# Chlorocebus sabaeus OTUD6B (OTU domain containing 6B)

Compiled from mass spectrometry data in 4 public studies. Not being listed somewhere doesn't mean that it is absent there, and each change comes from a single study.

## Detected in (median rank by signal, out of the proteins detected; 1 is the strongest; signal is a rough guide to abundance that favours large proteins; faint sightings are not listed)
COS-7 cells | no. 1900 of 7900 (1 study)
Vero E6 cells (Chlorocebus sabaeus with Severe acute respiratory syndrome coronavirus 2) | no. 2300 of 4400 (3 studies, 2200 to 2800)
Vero E6 cells | no. 3400 of 6100 (1 study)